Genome assembly chromosome: II (CAMPLR22A2D_LOCUS3027), Triticum aestivum

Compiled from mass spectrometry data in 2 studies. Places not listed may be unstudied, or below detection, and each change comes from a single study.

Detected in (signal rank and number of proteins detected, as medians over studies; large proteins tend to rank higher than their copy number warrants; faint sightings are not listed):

sourdough bread (microbial community with Triticum aestivum); #280 of 1800 (1 study)
yeast bread (Triticum aestivum with Saccharomyces cerevisiae); #270 of 1400 (1 study)
root; #960 of 6100 (1 study)